**SAOUHSC_02596 – Uncharacterized protein, Staphylococcus aureus**

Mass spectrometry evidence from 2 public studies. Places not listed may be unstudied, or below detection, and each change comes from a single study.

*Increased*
  ciprofloxacin-resistant vs ciprofloxacin-sensitive strain, both in TSB medium — ciprofloxacin-resistant Staphylococcus aureus (strain NCTC 8325 background) vs ciprofloxacin-sensitive Staphylococcus aureus (strain NCTC 8325 background) — 1.6x (n=3)
  monensin-resistant mutant 1 vs susceptible parent strain — Staphylococcus aureus USA300 JE2 strains grown in Mueller-Hinton broth — 1.3x (n=2)
  monensin-resistant mutant 2 vs susceptible parent strain — Staphylococcus aureus USA300 JE2 strains grown in Mueller-Hinton broth — 1.5x (n=2)
  monensin-resistant mutant 4 vs susceptible parent strain — Staphylococcus aureus USA300 JE2 strains grown in Mueller-Hinton broth — 1.3x (n=2)

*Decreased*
  A549 cell infection environment vs TSB medium — ciprofloxacin-resistant Staphylococcus aureus (strain NCTC 8325 background) — 1.9x (n=3)